Bacillus subtilis rex – Redox-sensing transcriptional repressor Rex

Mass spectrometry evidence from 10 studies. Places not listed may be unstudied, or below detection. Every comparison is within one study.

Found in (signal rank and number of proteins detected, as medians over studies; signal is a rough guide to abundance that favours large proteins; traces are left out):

• cultured cells; rank 760 of 1700 (6 studies, 590 to 850)
• spores; rank 760 of 1500 (2 studies, 640 to 880)
• pellicle biofilm; rank 1100 of 2500 (1 study)
• spores and germinating cells; rank 950 of 1500 (1 study)

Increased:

• 3% ethanol (60 min) vs untreated, in stressosome deletion strain [Bacillus subtilis PY79 cells with clean deletion of rsbRA-rsbS and all other stressosome components]: 1.5x (n=3)
• ymcA deletion vs wild type, late exponential phase [Bacillus subtilis 168 cells grown in LB]: 2.6x (n=4)
• ymcA deletion vs (p)ppGpp0 parent, late exponential phase [Bacillus subtilis 168 cells grown in LB]: 1.9x (n=4)